Title: Felis catus Aspartyl aminopeptidase (DNPEP)

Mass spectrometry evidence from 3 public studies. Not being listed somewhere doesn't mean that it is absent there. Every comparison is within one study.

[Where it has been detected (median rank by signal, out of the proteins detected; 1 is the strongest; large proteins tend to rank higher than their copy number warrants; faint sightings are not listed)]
oocytes — #330 of 3200 (1 study)
renal medulla — #480 of 2400 (1 study)
renal cortex — #510 of 2600 (1 study)
skeletal muscle — #800 of 2100 (1 study)
connective tissue — #1200 of 1800 (1 study)